# Proteins captured by the metronidazole probe Metro-P2 in live Helicobacter pylori 26695

Metronidazole is a 5-nitroimidazole prodrug that is reductively activated inside the bacterium to reactive species able to modify proteins covalently. Metro-P2 is an alkyne-tagged metronidazole analogue that lacks the ether linkage of the related ether probes. Live H. pylori cells were treated with the probe or solvent, and labelled proteins were clicked to biotin azide, enriched on avidin and identified by label-free mass spectrometry.

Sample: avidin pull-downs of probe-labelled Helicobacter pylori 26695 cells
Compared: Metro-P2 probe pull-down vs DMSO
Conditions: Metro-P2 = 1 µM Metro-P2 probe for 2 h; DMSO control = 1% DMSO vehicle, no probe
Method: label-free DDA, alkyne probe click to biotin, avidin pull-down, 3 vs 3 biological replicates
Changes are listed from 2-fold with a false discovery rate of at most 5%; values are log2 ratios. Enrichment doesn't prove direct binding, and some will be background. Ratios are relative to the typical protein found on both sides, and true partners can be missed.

Of 831 proteins tested, 4 were enriched.

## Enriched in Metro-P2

| symbol | protein name | log2 ratio | q |
| --- | --- | --- | --- |
| HP_0671 | Outer membrane protein (Omp14) | +1.2 | 0.02 |
| groEL | Chaperonin GroEL | +1.0 | 0.001 |
| HP_0633 | Quinone-reactive Ni/Fe hydrogenase, cytochrome b subunit (HydC) | +1.0 | 0.05 |

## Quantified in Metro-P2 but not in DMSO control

| gene | name | replicates detected |
| --- | --- | --- |
| nadE | NH(3)-dependent NAD(+) synthetase | 3/3 |

The chaperonin GroEL is enriched by this probe, together with an outer membrane protein and a hydrogenase cytochrome b subunit. Thiol peroxidase is not among the enriched proteins, unlike with the ether-linked probes.